**PF3D7_1473100 – GTPase-activating protein, putative, Plasmodium falciparum**

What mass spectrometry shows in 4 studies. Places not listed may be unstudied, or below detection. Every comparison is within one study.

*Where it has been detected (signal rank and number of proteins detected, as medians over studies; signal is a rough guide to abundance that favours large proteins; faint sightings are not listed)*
- cultured cells; rank 1100 of 3800 (2 studies, 540 to 1700)
- cultured cells (Plasmodium falciparum with Homo sapiens); rank 1400 of 2600 (1 study)
- gametocytes; rank 2800 of 4300 (1 study)
- asexual blood stage (Plasmodium falciparum with Homo sapiens); rank 3300 of 5900 (1 study)

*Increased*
- Plasmodium falciparum parasites in cultured human red blood cells, whole cell lysate | GID2 knockout vs wild type | 1.5× (n=5)